## Protein flightless-1 homolog (fli-1) in Caenorhabditis elegans

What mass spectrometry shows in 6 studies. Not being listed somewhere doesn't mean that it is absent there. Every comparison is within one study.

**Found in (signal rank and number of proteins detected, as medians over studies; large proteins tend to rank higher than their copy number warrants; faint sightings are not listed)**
* young adult: no. 2000 of 5400 (1 study)
* whole body: no. 3500 of 5700 (2 studies, 2900 to 4200)
* L4 larva: no. 3600 of 6000 (1 study)

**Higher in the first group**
* day 6 vs day 0, wild type [insoluble protein aggregates from Caenorhabditis elegans]: 2.1× (n=3)

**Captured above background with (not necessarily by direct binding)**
* TurboID::PRG-1 pull-down vs TurboID::PIE-1 3'UTR control [TurboID proximity-labelling pull-downs from adult Caenorhabditis elegans]: 7.1× (n=3)